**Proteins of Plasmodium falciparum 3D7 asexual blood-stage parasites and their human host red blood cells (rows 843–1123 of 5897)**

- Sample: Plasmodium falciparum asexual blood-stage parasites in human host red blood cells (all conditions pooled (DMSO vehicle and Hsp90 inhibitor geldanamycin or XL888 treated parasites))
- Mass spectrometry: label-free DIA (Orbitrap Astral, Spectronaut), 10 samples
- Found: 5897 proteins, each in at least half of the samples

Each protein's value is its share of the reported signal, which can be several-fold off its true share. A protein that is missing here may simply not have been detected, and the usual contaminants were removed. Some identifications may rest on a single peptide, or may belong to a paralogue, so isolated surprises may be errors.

Small nuclear ribonucleoprotein-associated protein B, putative (PF3D7_1414800) from Plasmodium falciparum: 220 ppm; Phospholipid-transporting ATPase, putative (PF3D7_1223400) from Plasmodium falciparum: 220 ppm; orotate phosphoribosyltransferase (PF3D7_0512700) from Plasmodium falciparum: 220 ppm; SNF2 helicase, putative (PF3D7_0624600) from Plasmodium falciparum: 220 ppm; Mitochondrial import inner membrane translocase subunit (PF3D7_1242900) from Plasmodium falciparum: 220 ppm; Proton-coupled zinc antiporter SLC30A1 (SLC30A1) from Homo sapiens: 220 ppm; ATP-dependent RNA helicase DDX6 (PF3D7_0320800) from Plasmodium falciparum: 220 ppm; Dynamin-like protein, putative (PF3D7_1218500) from Plasmodium falciparum: 220 ppm; Zinc finger protein (PF3D7_1006700) from Plasmodium falciparum: 220 ppm; U2 small nuclear ribonucleoprotein A', putative (PF3D7_1369700) from Plasmodium falciparum: 220 ppm; Protein S100-A6 (S100A6) from Homo sapiens: 220 ppm; 26S proteasome regulatory subunit RPN8, putative (PF3D7_0912900) from Plasmodium falciparum: 220 ppm; Thymidylate kinase (TMK) from Plasmodium falciparum: 220 ppm; Acyl-CoA binding protein, putative (PF3D7_0810000) from Plasmodium falciparum: 220 ppm; WD repeat-containing protein, putative (PF3D7_1126500) from Plasmodium falciparum: 220 ppm; tRNA nucleotidyltransferase, putative (PF3D7_1120500) from Plasmodium falciparum: 220 ppm; Uncharacterized protein (PF3D7_1438600) from Plasmodium falciparum: 220 ppm; Ubiquitin thioesterase OTU1 (YOD1) from Homo sapiens: 220 ppm; Transmembrane 9 superfamily member (PF3D7_1021400) from Plasmodium falciparum: 220 ppm; Chloroquine resistance transporter (CRT) from Plasmodium falciparum: 210 ppm; Triose phosphate transporter (PF3D7_0508300) from Plasmodium falciparum: 210 ppm; Nuclear cap-binding protein subunit 2 (PF3D7_0415500) from Plasmodium falciparum: 210 ppm; Semaphorin-7A (SEMA7A) from Homo sapiens: 210 ppm; Parasitophorous vacuole membrane protein S16 (Pfs16) from Plasmodium falciparum: 210 ppm; Ras-related protein Rab-5C (PF3D7_0106800) from Plasmodium falciparum: 210 ppm; Sodium/potassium-transporting ATPase subunit alpha-1 (ATP1A1) from Homo sapiens: 210 ppm.
GTP-binding protein, putative (PF3D7_1462300) from Plasmodium falciparum: 210 ppm; Transaldolase (TALDO1) from Homo sapiens: 210 ppm; Hemoglobin subunit theta-1 (HBQ1) from Homo sapiens: 210 ppm; DNA-directed RNA polymerase II subunit RPB7, putative (PF3D7_1027400) from Plasmodium falciparum: 210 ppm; Asparagine-rich protein, putative (PF3D7_1231800) from Plasmodium falciparum: 210 ppm; TNFR-Cys domain-containing protein (PF3D7_0703700) from Plasmodium falciparum: 210 ppm; WD and tetratricopeptide repeats protein 1, putative (PF3D7_1428400) from Plasmodium falciparum: 210 ppm; Importin subunit beta-1 (KPNB1) from Homo sapiens: 210 ppm; Tubulin-specific chaperone A (PF3D7_0109400) from Plasmodium falciparum: 210 ppm; U5 small nuclear ribonucleoprotein 40 kDa protein, putative (PF3D7_0822800) from Plasmodium falciparum: 210 ppm; MATH and LRR domain-containing protein PFE0570w (PFE0570w) from Plasmodium falciparum: 210 ppm; Bleomycin hydrolase (BLMH) from Homo sapiens: 210 ppm; Clathrin light chain A (CLTA) from Homo sapiens: 210 ppm; TatD-like deoxyribonuclease (PF3D7_0112000) from Plasmodium falciparum: 210 ppm; Hydroxyacylglutathione hydrolase, mitochondrial (HAGH) from Homo sapiens: 210 ppm; DNA replication licensing factor MCM3 (PF3D7_0527000) from Plasmodium falciparum: 210 ppm; Aconitate hydratase (PF3D7_1342100) from Plasmodium falciparum: 210 ppm; RNA cytidine acetyltransferase (PF3D7_1020700) from Plasmodium falciparum: 210 ppm; Pyruvate kinase PKM (PKM) from Homo sapiens: 210 ppm; Anamorsin homolog (MAL8P1.31) from Plasmodium falciparum: 210 ppm; AP-2 complex subunit mu (AP2M1) from Homo sapiens: 210 ppm; ATP-dependent RNA helicase DDX54 (DDX54) from Homo sapiens: 210 ppm; DNA mismatch repair protein (PF3D7_0505500) from Plasmodium falciparum: 210 ppm; Serine-repeat antigen protein 6 (SERA6) from Plasmodium falciparum: 200 ppm; Deoxyhypusine synthase (PF3D7_1412600) from Plasmodium falciparum: 200 ppm; Exportin-T (PF3D7_1315900) from Plasmodium falciparum: 200 ppm.
Glutamate--cysteine ligase regulatory subunit (GCLM) from Homo sapiens: 200 ppm; Serine/threonine-protein phosphatase 6 regulatory ankyrin repeat subunit A (ANKRD28) from Homo sapiens: 200 ppm; Proliferation-associated protein 2G4 (PA2G4) from Homo sapiens: 200 ppm; ELM2 domain-containing protein (PF3D7_0108500) from Plasmodium falciparum: 200 ppm; ATPase (PF3D7_0626700) from Plasmodium falciparum: 200 ppm; DnaJ protein, putative (PF3D7_1413900) from Plasmodium falciparum: 200 ppm; Guanine nucleotide-binding protein G(i) subunit alpha-3 (GNAI3) from Homo sapiens: 200 ppm; Protein DDI1 homolog 2 (DDI2) from Homo sapiens: 200 ppm; Casein kinase I isoform alpha (CSNK1A1) from Homo sapiens: 200 ppm; Transcription elongation factor SPT5, putative (PF3D7_0610900) from Plasmodium falciparum: 200 ppm; Delta-aminolevulinic acid dehydratase (ALAD) from Homo sapiens: 200 ppm; Ras-related protein Rab-6A (RAB6A) from Homo sapiens: 200 ppm; 3-methyl-2-oxobutanoate dehydrogenase (2-methylpropanoyl-transferring) (PF3D7_0504600) from Plasmodium falciparum: 200 ppm; 26S proteasome regulatory subunit RPN7, putative (PF3D7_1129200) from Plasmodium falciparum: 200 ppm; Acyl-CoA-binding protein, putative (PF3D7_1119000) from Plasmodium falciparum: 200 ppm; Erythrocyte membrane-associated antigen (PF3D7_0706500) from Plasmodium falciparum: 200 ppm; Mannose-6-phosphate isomerase, putative (PF3D7_0801800) from Plasmodium falciparum: 200 ppm; ER membrane protein complex subunit 1 (PF3D7_0811200) from Plasmodium falciparum: 200 ppm; Coatomer subunit epsilon, putative (PF3D7_0808400) from Plasmodium falciparum: 200 ppm; Acyl carrier protein (PF3D7_0208500) from Plasmodium falciparum: 200 ppm; Uncharacterized protein MAL13P1.336 (MAL13P1.336) from Plasmodium falciparum: 200 ppm; Hydroxymethyldihydropterin pyrophosphokinase-dihydropteroate synthase (PF3D7_0810800) from Plasmodium falciparum: 200 ppm; Thioredoxin-like protein 1 (TXNL1) from Homo sapiens: 200 ppm; Protein S100-A9 (S100A9) from Homo sapiens: 200 ppm; nicotinamidase (PF3D7_0320500) from Plasmodium falciparum: 200 ppm; Splicing factor 3B subunit 3, putative (PF3D7_1234800) from Plasmodium falciparum: 200 ppm.
Putative histone H2B type 2-C (H2BC20P/H2BC19P) from Homo sapiens: 200 ppm; Alternative splicing factor ASF-1, putative (PF3D7_1119800) from Plasmodium falciparum: 200 ppm; U5 small nuclear ribonucleoprotein component, putative (PF3D7_1003800) from Plasmodium falciparum: 200 ppm; ATP-dependent zinc metalloprotease FTSH 1 (PF3D7_1239700) from Plasmodium falciparum: 200 ppm; Sorting assembly machinery 50 kDa subunit, putative (PF3D7_0608310) from Plasmodium falciparum: 200 ppm; Uncharacterized protein (PF3D7_1013300) from Plasmodium falciparum: 200 ppm; Lysine-rich membrane-associated PHISTb protein (PF3D7_0532400) from Plasmodium falciparum: 200 ppm; ER membrane protein complex subunit 7, putative (PF3D7_1310500) from Plasmodium falciparum: 200 ppm; RanBD1 domain-containing protein (PF3D7_0404300) from Plasmodium falciparum: 200 ppm; Probable DNA-directed RNA polymerase II subunit RPB11 (PF13_0023) from Plasmodium falciparum: 200 ppm; 26S proteasome non-ATPase regulatory subunit 9 (PSMD9) from Homo sapiens: 200 ppm; Ribosome associated membrane protein RAMP4, putative (PF3D7_0219400.1) from Plasmodium falciparum: 190 ppm; Apoptosis-inducing factor, putative (PF3D7_0720400) from Plasmodium falciparum: 190 ppm; Proteasome subunit beta type-6 (PSMB6) from Homo sapiens: 190 ppm; von Willebrand factor (VWF) from Homo sapiens: 190 ppm; Maestro heat-like repeat-containing protein family member 2B (MROH2B) from Homo sapiens: 190 ppm; Solute carrier family 2, facilitated glucose transporter member 14 (SLC2A14) from Homo sapiens: 190 ppm; T-cell immunomodulatory protein homolog (PFE1445c) from Plasmodium falciparum: 190 ppm; 26S proteasome regulatory subunit RPN3, putative (PF3D7_1338100) from Plasmodium falciparum: 190 ppm; Activator of Hsp90 ATPase (PF3D7_0306200) from Plasmodium falciparum: 190 ppm; U6 snRNA-associated Sm-like protein LSm3, putative (PF3D7_0819900) from Plasmodium falciparum: 190 ppm; Merozoite surface protein 7 (PF3D7_1335100) from Plasmodium falciparum: 190 ppm; 26S proteasome non-ATPase regulatory subunit 2 (PSMD2) from Homo sapiens: 190 ppm; Transmembrane protein (PF3D7_0713700) from Plasmodium falciparum: 190 ppm; Nucleolar protein Nop52, putative (PF3D7_0931100) from Plasmodium falciparum: 190 ppm; Ribosomal protein L37 (PF3D7_0706400) from Plasmodium falciparum: 190 ppm.
Uncharacterized protein (PF3D7_0710200) from Plasmodium falciparum: 190 ppm; Ras-related protein Rab-7a (RAB7A) from Homo sapiens: 190 ppm; Casein kinase II subunit beta (PF3D7_1103700) from Plasmodium falciparum: 190 ppm; Serine/threonine protein phosphatase CPPED1, putative (PF3D7_1403900) from Plasmodium falciparum: 190 ppm; Acyl-CoA binding protein, isoform 2, ACBP2 (PF3D7_1001200) from Plasmodium falciparum: 190 ppm; Large ribosomal subunit protein eL43 (RPL37A) from Plasmodium falciparum: 190 ppm; CCAAT-box DNA binding protein subunit B (PF3D7_0716300) from Plasmodium falciparum: 190 ppm; SH3 domain-binding glutamic acid-rich-like protein 2 (SH3BGRL2) from Homo sapiens: 190 ppm; Coatomer subunit beta' (PF3D7_0905900) from Plasmodium falciparum: 190 ppm; Thioredoxin-like protein, putative (PF3D7_1419200) from Plasmodium falciparum: 190 ppm; Stomatin-like protein, putative (PF3D7_0318100) from Plasmodium falciparum: 190 ppm; Ribosomal protein S27a, putative (PF3D7_1402500) from Plasmodium falciparum: 190 ppm; DnaJ protein, putative (PF3D7_0523400) from Plasmodium falciparum: 190 ppm; Guanine nucleotide-binding protein G(I)/G(S)/G(O) subunit gamma-5 (GNG5) from Homo sapiens: 190 ppm; Lactoylglutathione lyase (GLO1) from Homo sapiens: 190 ppm; 2',3'-cyclic-nucleotide 3'-phosphodiesterase (CNP) from Homo sapiens: 190 ppm; Calpain-5 (CAPN5) from Homo sapiens: 190 ppm; Chloride intracellular channel protein 1 (CLIC1) from Homo sapiens: 190 ppm; ER membrane protein complex subunit 4 (PF3D7_1435400) from Plasmodium falciparum: 190 ppm; DNA-directed RNA polymerase subunit beta (PF3D7_1206600) from Plasmodium falciparum: 190 ppm; Guanidine nucleotide exchange factor (PF3D7_0508500) from Plasmodium falciparum: 190 ppm; T-complex protein 1 subunit gamma (CCT3) from Homo sapiens: 190 ppm; Proteasome activator 28 subunit beta, putative (PF3D7_0907700) from Plasmodium falciparum: 190 ppm; Ras-related protein Ral-A (RALA) from Homo sapiens: 190 ppm; peptidylprolyl isomerase (PF3D7_0812500) from Plasmodium falciparum: 190 ppm; Coiled-coil domain-containing protein 121 (CCDC121) from Homo sapiens: 190 ppm.
Bis(5'-nucleosyl)-tetraphosphatase [asymmetrical] (PF3D7_0520600) from Plasmodium falciparum: 190 ppm; Uncharacterized protein (PF3D7_1002900) from Plasmodium falciparum: 190 ppm; UMP-CMP kinase, putative (PF3D7_0111500) from Plasmodium falciparum: 190 ppm; Lactoylglutathione lyase (PF3D7_1113700) from Plasmodium falciparum: 190 ppm; Plasmodium RESA N-terminal domain-containing protein (PF3D7_0402100) from Plasmodium falciparum: 180 ppm; Histidine triad nucleotide-binding protein 1 (PF3D7_0817500) from Plasmodium falciparum: 180 ppm; Glutaredoxin-like protein (PF3D7_0606900) from Plasmodium falciparum: 180 ppm; Protein transport protein SEC31 (PF3D7_0214100) from Plasmodium falciparum: 180 ppm; MSP7-like protein (PF3D7_1334500) from Plasmodium falciparum: 180 ppm; Ribosome biogenesis regulatory protein (PF3D7_1124800) from Plasmodium falciparum: 180 ppm; DNA-(apurinic or apyrimidinic site) endonuclease (APE1) from Plasmodium falciparum: 180 ppm; Zinc finger protein, putative (PF3D7_1317400) from Plasmodium falciparum: 180 ppm; 26S proteasome regulatory subunit p55, putative (PF3D7_1017900) from Plasmodium falciparum: 180 ppm; Pre-mRNA-splicing regulator, putative (PF3D7_1230800) from Plasmodium falciparum: 180 ppm; AP-2 complex subunit beta (AP2B1) from Homo sapiens: 180 ppm; WD repeat-containing protein 1 (WDR1) from Homo sapiens: 180 ppm; Copper chaperone for superoxide dismutase (CCS) from Homo sapiens: 180 ppm; Transmembrane emp24 domain-containing protein, putative (PF3D7_1333300) from Plasmodium falciparum: 180 ppm; T-complex protein 1 subunit epsilon (CCT5) from Homo sapiens: 180 ppm; GTPase-activating protein, putative (PF3D7_0904000) from Plasmodium falciparum: 180 ppm; Vacuolar protein sorting-associated protein 26 (VPS26) from Plasmodium falciparum: 180 ppm; Succinate--CoA ligase (PF3D7_1108500) from Plasmodium falciparum: 180 ppm; Translation initiation factor eIF2B subunit gamma (PF3D7_1326400) from Plasmodium falciparum: 180 ppm; Collagen alpha-1(V) chain (COL5A1) from Homo sapiens: 180 ppm; Dynamin-3 (DNM3) from Homo sapiens: 180 ppm; Translation elongation factor P/YeiP central domain-containing protein (PF3D7_0913400) from Plasmodium falciparum: 180 ppm.
Glycerophosphodiester phosphodiesterase (PF3D7_1406300) from Plasmodium falciparum: 180 ppm; Signal recognition particle subunit SRP19 (PF3D7_1216300) from Plasmodium falciparum: 180 ppm; Dual specificity mitogen-activated protein kinase kinase 1 (MAP2K1) from Homo sapiens: 180 ppm; Bromodomain protein 2, putative (PF3D7_1212900) from Plasmodium falciparum: 180 ppm; Transforming protein RhoA (RHOA) from Homo sapiens: 180 ppm; SAP domain-containing protein, putative (PF3D7_0912500) from Plasmodium falciparum: 180 ppm; Eukaryotic translation initiation factor 2 subunit 1 (EIF2S1) from Homo sapiens: 180 ppm; ATPase ASNA1 homolog (PFD0725c) from Plasmodium falciparum: 180 ppm; Proteolipid protein 2 (PLP2) from Homo sapiens: 180 ppm; Uncharacterized protein (PF3D7_1115800) from Plasmodium falciparum: 180 ppm; Ubiquitin carboxyl-terminal hydrolase 2, putative (PF3D7_0516700) from Plasmodium falciparum: 170 ppm; Ras-related protein Rab-21 (RAB21) from Homo sapiens: 170 ppm; U1 small nuclear ribonucleoprotein A, putative (PF3D7_1306900) from Plasmodium falciparum: 170 ppm; WD repeat-containing protein (PF3D7_0606600) from Plasmodium falciparum: 170 ppm; ENTH domain-containing protein 1 (ENTHD1) from Homo sapiens: 170 ppm; Pre-mRNA-splicing factor CLF1, putative (PF3D7_0403700) from Plasmodium falciparum: 170 ppm; Ubiquitin carboxyl-terminal hydrolase UCH54 (UCH54) from Plasmodium falciparum: 170 ppm; RNA-binding protein 8A, putative (PF3D7_1406000) from Plasmodium falciparum: 170 ppm; Calnexin (CANX) from Homo sapiens: 170 ppm; Deoxyribodipyrimidine photo-lyase, putative (PF3D7_0513600) from Plasmodium falciparum: 170 ppm; Spermatogenesis-defective protein 39 homolog (VIPAS39) from Homo sapiens: 170 ppm; ribose-phosphate diphosphokinase (PF3D7_1327800) from Plasmodium falciparum: 170 ppm; Eukaryotic translation initiation factor 4B (EIF4B) from Homo sapiens: 170 ppm; Upregulated in late gametocytes ULG8 (PF3D7_1234700) from Plasmodium falciparum: 170 ppm; Protein CAF40, putative (PF3D7_0507600) from Plasmodium falciparum: 170 ppm; NTF2 domain-containing protein (PF3D7_1423700) from Plasmodium falciparum: 170 ppm.
DNA-binding chaperone, putative (PF3D7_1216900) from Plasmodium falciparum: 170 ppm; L-lactate dehydrogenase B chain (LDHB) from Homo sapiens: 170 ppm; F-actin-capping protein subunit beta (CAPZB) from Homo sapiens: 170 ppm; Serine/threonine-protein phosphatase PP1-gamma catalytic subunit (PPP1CC) from Homo sapiens: 170 ppm; Protein DOP1 homolog PFC0245c (PFC0245c) from Plasmodium falciparum: 170 ppm; Alpha/beta hydrolase (PF3D7_1306200) from Plasmodium falciparum: 170 ppm; Prefoldin subunit 3 (PF3D7_0718500) from Plasmodium falciparum: 170 ppm; Uncharacterized protein (PF3D7_1148900) from Plasmodium falciparum: 170 ppm; Uncharacterized protein (PF3D7_1319400) from Plasmodium falciparum: 170 ppm; Multidrug resistance-associated protein 1 (PF3D7_0112200) from Plasmodium falciparum: 170 ppm; Serine/threonine-protein phosphatase 2A 65 kDa regulatory subunit A alpha isoform (PPP2R1A) from Homo sapiens: 170 ppm; Vacuolar protein sorting-associated protein 29 (PF3D7_1406700) from Plasmodium falciparum: 170 ppm; phosphoenolpyruvate carboxykinase (ATP) (PF3D7_1342800) from Plasmodium falciparum: 170 ppm; Erythrocyte membrane protein pfemp3 (PF3D7_1133200) from Plasmodium falciparum: 170 ppm; CX3CL1-binding protein 2 (CBP2) from Plasmodium falciparum: 170 ppm; Proteasome maturation factor UMP1, putative (PF3D7_0528000) from Plasmodium falciparum: 170 ppm; Mitochondrial import receptor subunit TOM22, putative (PF3D7_0524700) from Plasmodium falciparum: 170 ppm; non-specific serine/threonine protein kinase (PF3D7_1016400) from Plasmodium falciparum: 170 ppm; Glutathione reductase, mitochondrial (GSR) from Homo sapiens: 170 ppm; Aminomethyltransferase, putative (PF3D7_1452200) from Plasmodium falciparum: 170 ppm; Eukaryotic translation initiation factor 3 subunit K (PF3D7_0310600.1) from Plasmodium falciparum: 170 ppm; Probable inorganic pyrophosphatase (MAL3P6.3) from Plasmodium falciparum: 170 ppm; ATP-dependent RNA helicase DRS1, putative (PF3D7_1251500) from Plasmodium falciparum: 170 ppm; ENTH domain-containing protein (PF3D7_1459600) from Plasmodium falciparum: 170 ppm; Peptidyl-prolyl cis-trans isomerase A (PPIA) from Homo sapiens: 170 ppm; Ras-related protein Ral-B (RALB) from Homo sapiens: 170 ppm.
Histone deacetylase (PF3D7_0925700) from Plasmodium falciparum: 170 ppm; EH domain-containing protein (PF3D7_0304200) from Plasmodium falciparum: 170 ppm; ER membrane protein complex subunit 2 (PF3D7_1410000) from Plasmodium falciparum: 170 ppm; Golgi protein 1 (PF3D7_1320000) from Plasmodium falciparum: 170 ppm; Enhancer of rudimentary homolog (PF3D7_1037700) from Plasmodium falciparum: 170 ppm; ATP-dependent RNA helicase DHX57, putative (PF3D7_0310500) from Plasmodium falciparum: 170 ppm; Aquaporin-1 (AQP1) from Homo sapiens: 170 ppm; S-adenosylmethionine decarboxylase/ornithine decarboxylase (PF3D7_1033100) from Plasmodium falciparum: 170 ppm; 1-acylglycerol-3-phosphate O-acyltransferase PNPLA3 (PNPLA3) from Homo sapiens: 170 ppm; 26S proteasome regulatory subunit 10B (PSMC6) from Homo sapiens: 170 ppm; Ras-related protein Rap-1A (RAP1A) from Homo sapiens: 170 ppm; Adenylosuccinate lyase (PF3D7_0206700) from Plasmodium falciparum: 170 ppm; Ubiquitin carboxyl-terminal hydrolase (PF3D7_0527200) from Plasmodium falciparum: 170 ppm; Eukaryotic translation initiation factor 4E, putative (PF3D7_0111800) from Plasmodium falciparum: 170 ppm; Complement C3 (C3) from Homo sapiens: 170 ppm; Nuclear polyadenylated RNA-binding protein NAB2, putative (PF3D7_0623100) from Plasmodium falciparum: 170 ppm; 26S proteasome regulatory subunit RPN9, putative (PF3D7_1030500) from Plasmodium falciparum: 170 ppm; Dicarboxylate/tricarboxylate carrier (PF3D7_0823900) from Plasmodium falciparum: 170 ppm; Glutaredoxin-1 (GLRX) from Homo sapiens: 170 ppm; Parasite-infected erythrocyte surface protein (PF3D7_0103900) from Plasmodium falciparum: 170 ppm; Uncharacterized protein (PF3D7_0711300) from Plasmodium falciparum: 170 ppm; 4-nitrophenylphosphatase (PF3D7_0715000) from Plasmodium falciparum: 170 ppm; Proteasome subunit alpha type-4 (PSMA4) from Homo sapiens: 160 ppm; Neutral cholesterol ester hydrolase 1 (NCEH1) from Homo sapiens: 160 ppm; DNA replication licensing factor MCM6 (PF3D7_1355100) from Plasmodium falciparum: 160 ppm; Arf-GAP with coiled-coil, ANK repeat and PH domain-containing protein 1 (ACAP1) from Homo sapiens: 160 ppm.
Neutrophil elastase (ELANE) from Homo sapiens: 160 ppm; Hsp70 nucleotide exchange factor FES1 (PF3D7_0410600) from Plasmodium falciparum: 160 ppm; Leucine carboxyl methyltransferase 1 (PF3D7_1439700) from Plasmodium falciparum: 160 ppm; GTPase-activating protein and VPS9 domain-containing protein 1 (GAPVD1) from Homo sapiens: 160 ppm; GTP-binding protein, putative (PF3D7_1358900) from Plasmodium falciparum: 160 ppm; Protein transport protein Sec61 subunit beta (PF3D7_0821800) from Plasmodium falciparum: 160 ppm; DNA-directed RNA polymerase subunit beta (PF3D7_1134700) from Plasmodium falciparum: 160 ppm; Ubiquitin-conjugating enzyme E2 N, putative (PF3D7_0527100) from Plasmodium falciparum: 160 ppm; Aspartate aminotransferase (PF3D7_0204500) from Plasmodium falciparum: 160 ppm; Putative cell division cycle ATPase (PF07_0047) from Plasmodium falciparum: 160 ppm; COP9 signalosome complex subunit 8 (COPS8) from Homo sapiens: 160 ppm; TBC1 domain family member 24 (TBC1D24) from Homo sapiens: 160 ppm; Phospholipid or glycerol acyltransferase, putative (PF3D7_0914200) from Plasmodium falciparum: 160 ppm; Phosphoglucomutase, putative (PF3D7_1012500) from Plasmodium falciparum: 160 ppm; Biogenesis of lysosome-related organelles complex 1 subunit 2 (BLOC1S2) from Homo sapiens: 160 ppm; Phospholipid/glycerol acyltransferase domain-containing protein (PF3D7_1447700) from Plasmodium falciparum: 160 ppm; HECT-type E3 ubiquitin transferase (PF3D7_0826100) from Plasmodium falciparum: 160 ppm; Uncharacterized protein (PF3D7_1320300) from Plasmodium falciparum: 160 ppm; Dystonin (DST) from Homo sapiens: 160 ppm; Apoptosis-related protein (PF3D7_0909300) from Plasmodium falciparum: 160 ppm; RNA helicase (PF3D7_1030100) from Plasmodium falciparum: 160 ppm; Small nuclear ribonucleoprotein E (PF3D7_1350200) from Plasmodium falciparum: 160 ppm; mRNA methyltransferase, putative (PF3D7_1235500) from Plasmodium falciparum: 160 ppm; 14-3-3 protein zeta/delta (YWHAZ) from Homo sapiens: 160 ppm; Proteasome subunit alpha type-6 (PSMA6) from Homo sapiens: 160 ppm; Zinc finger protein, putative (PF3D7_1358500) from Plasmodium falciparum: 160 ppm.
acylphosphatase (PF3D7_1111500) from Plasmodium falciparum: 160 ppm; 26S proteasome non-ATPase regulatory subunit 5 (PSMD5) from Homo sapiens: 160 ppm; Ubiquitin carboxyl-terminal hydrolase (PF3D7_0413900) from Plasmodium falciparum: 160 ppm; Stevor (PF3D7_1040200) from Plasmodium falciparum: 160 ppm; Uncharacterized protein (PF3D7_1410700) from Plasmodium falciparum: 160 ppm; Cleavage stimulation factor 50 kDa subunit (PF3D7_0620500) from Plasmodium falciparum: 160 ppm; Pyruvate kinase PKLR (PKLR) from Homo sapiens: 160 ppm; Acyl-CoA synthetase (PF3D7_1200700) from Plasmodium falciparum: 160 ppm; Protein SEY1 homolog (SEY1) from Plasmodium falciparum: 160 ppm; Casein kinase II subunit beta (PF3D7_1342400) from Plasmodium falciparum: 160 ppm; Signal peptidase complex subunit 2 (SPC25) from Plasmodium falciparum: 160 ppm; Ribosome biogenesis protein BRX1, putative (PF3D7_0729400) from Plasmodium falciparum: 160 ppm; Histone acetyltransferase GCN5 (PF3D7_0823300) from Plasmodium falciparum: 160 ppm; RNA helicase (PF3D7_0422700) from Plasmodium falciparum: 160 ppm; Splicing factor 3A subunit 3, putative (PF3D7_0924700) from Plasmodium falciparum: 160 ppm; Succinate--CoA ligase (PF3D7_1431600) from Plasmodium falciparum: 160 ppm; C-1-tetrahydrofolate synthase, cytoplasmic (MTHFD1) from Homo sapiens: 160 ppm; Tetratricopeptide repeat protein, putative (PF3D7_1241900) from Plasmodium falciparum: 160 ppm; AP complex subunit beta (PF3D7_0528100) from Plasmodium falciparum: 160 ppm; Phosphoinositide-binding protein, putative (PF3D7_0704400) from Plasmodium falciparum: 160 ppm; PI3K/PI4K catalytic domain-containing protein (PF3D7_0703900) from Plasmodium falciparum: 160 ppm.